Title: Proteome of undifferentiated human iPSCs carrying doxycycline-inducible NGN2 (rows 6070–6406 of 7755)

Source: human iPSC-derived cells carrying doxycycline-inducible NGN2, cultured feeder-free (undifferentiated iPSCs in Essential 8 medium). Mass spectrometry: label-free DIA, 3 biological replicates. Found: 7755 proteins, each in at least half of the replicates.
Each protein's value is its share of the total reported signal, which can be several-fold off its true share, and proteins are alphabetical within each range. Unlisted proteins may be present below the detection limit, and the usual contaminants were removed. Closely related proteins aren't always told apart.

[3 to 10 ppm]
  ABCD1
  ABHD17B
  ABHD4
  ABTB2
  ACAD10
  ACAD11
  ACSL1
  ACVR1B
  ADAM17
  ADGRA3
  ADGRV1
  AEBP2
  AGGF1
  AGO3
  AJUBA
  AKAP10
  AKT3
  ALKBH2
  ALKBH6
  ANKRD52
  AP5B1
  APOBEC3C
  APOBEC3F
  ARFRP1
  ARHGAP11A
  ARHGAP29
  ARHGEF26
  ASB6
  ASDURF
  B3GALT5
  B4GALT5
  BACH1
  BAG4
  BASP1
  BBS4
  BCAP29
  BIN3
  BLOC1S6
  BMPR1A
  BNC2
  BNIP2
  C2orf69
  C6orf132
  C8orf82
  CAMK2G
  CAMSAP2
  CASC3
  CASP2
  CCNA2
  CD55
  CDK16
  CDK18
  CENPB
  CENPC
  CENPE
  CENPI
  CENPK
  CENPU
  CEP350
  CEP55
  CHCHD1
  CIAO3
  CLCN3
  CLGN
  CLN3
  COMMD1
  COMMD5
  COMT
  CPE
  CRADD
  CRIP1
  CRTC1
  CTBS
  CTIF
  CUL7
  D2HGDH
  DEPDC1B
  DMD
  DOCK11
  DOCK5
  DOK1
  DPH7
  DPPA2
  DPYSL4
  DUS1L
  DUSP6
  DYNC1I1
  DYNC2LI1
  DZIP3
  EEF1AKMT1
  EEF1AKMT2
  EEF1AKMT4
  EFNB3
  EFR3B
  ENPP4
  EPC2
  EPDR1
  EPHX3
  ERCC4
  ERCC5
  ERVH48-1
  ESCO2
  ETFRF1
  EXOC6
  FAM168A
  FAM83G
  FBXW4
  FDX2
  FERRY3
  FHIP1B
  FMC1
  FN1
  FPGS
  FTSJ1
  GCHFR
  GDPD1
  GJC1
  GLB1L3
  GMEB2
  GNG2
  GNG4
  GON4L
  GPRASP2
  GRID2
  GRK5
  GRK6
  GRTP1
  GSTM4
  GSTT1
  HACE1
  HDDC3
  HIRIP3
  HMG20A
  HNMT
  HOOK1
  HSPBAP1
  IFT140
  IFT172
  IFT46
  IFT56
  ING4
  INSR
  IRS2
  ISCA1
  ITFG1
  ITGA1
  KALRN
  KAT2A
  KBTBD6
  KCTD10
  KDM6A
  KIF20B
  KIF7
  KLHL9
  KMT2B
  LAMTOR5
  LDB2
  LGALS3
  LGR4
  LIAS
  LOXL2
  LPCAT2
  LRR1
  LRRC1
  LSAMP
  LYRM2
  MAF1
  MCM10
  MED31
  MED9
  MEGF10
  METTL8
  MEX3D
  MICAL3
  MIF4GD
  MMADHC
  MON1B
  MPLKIP
  MPP7
  MSL1
  MSRA
  MTBP
  MTHFSD
  MYH7/MYH6
  MYO1E
  NAA38
  NARF
  NBR1
  NDUFAF6
  NDUFV3
  NEDD1
  NEK7
  NET1
  NFKB1
  NHSL1
  NID1
  NOS1AP
  NPR1
  NSL1
  NSMCE1
  NSMCE2
  NYNRIN
  OSBPL3
  OSBPL6
  OXNAD1
  OXR1
  PABPC1L
  PAIP2
  PAM
  PAQR3
  PARP14
  PCNX3
  PEX12
  PGBD5
  PHF21A
  PIK3C2B
  PIK3R1
  PIP5K1C
  PLA2G15
  PLCXD1
  PLEKHM2
  PLPP1
  PNPLA4
  POLE2
  POLI
  PRKCG
  PRKRIP1
  PRMT9
  PRR36
  PSMB8
  PSMC3IP
  PYROXD2
  R3HCC1
  RAB27A
  RAB30
  RAB3C
  RASGRP2
  RBL1
  REST
  RETSAT
  RFFL
  RGL2
  RHOF
  RLF
  RNASET2
  RNF113A
  RNF130
  RNF26
  RNPC3
  RP9
  RPAP2
  RPP21
  SAP30L
  SECISBP2L
  SERINC1
  SGO1
  SIX5
  SLAIN1
  SLC25A25
  SLC35B3
  SLC67A1
  SLC7A2
  SLC7A6OS
  SLC9A7
  SLFN13
  SLX4
  SNCB
  SNX18
  SRSF12
  STAMBPL1
  STAT2
  STOX2
  STX10
  STX12
  STYX
  SUN2
  SUPT7L
  SYNGR3
  SYNJ2
  TAF8
  TARS3
  TBC1D22B
  TCF3
  TCP11L1
  THAP4
  THEM4
  TMCC1
  TMEM104
  TMEM126B
  TMEM132B
  TMEM161A
  TMEM186
  TMEM201
  TMEM222
  TMEM39B
  TMEM63B
  TMEM9B
  TMX4
  TNFRSF10B
  TRAPPC6A
  TRDMT1
  TRERF1
  TRIM13
  TRIM44
  TRIM59
  TRMT13
  TTC21B
  TTPAL
  UBAC1
  UBE2L6
  UBR3
  UGGT2
  USP54
  VAMP3
  VHL
  VPS13D
  VPS26C
  WNT5A
  WWC3
  ZBED1
  ZC3H8
  ZCCHC4
  ZDHHC3
  ZFP36L2
  ZFYVE1
  ZKSCAN8
  ZNF277
  ZNF346
  ZNF496
  ZNF507
  ZNF592
  ZNF664
  ZNF791
  ZNF8
  ZNF830
  ZNFX1
  ZZEF1